Spondin-1 (SPON1), Gallus gallus

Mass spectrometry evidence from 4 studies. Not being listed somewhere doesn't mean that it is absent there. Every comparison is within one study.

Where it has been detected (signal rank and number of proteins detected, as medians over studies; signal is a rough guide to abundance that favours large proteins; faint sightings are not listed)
egg vitelline membrane	#81 of 120 (1 study)
brain	#1500 of 6300 (1 study)
bursa of Fabricius (Gallus gallus with Reticuloendotheliosis virus)	#2900 of 5600 (1 study)

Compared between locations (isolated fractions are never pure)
Gallus gallus embryo cells; migrasomes (collagen) vs cell body: 3-fold higher (n=3)
Gallus gallus embryo cells; migrasomes (trypsin) vs cell body: 2.4-fold higher (n=2)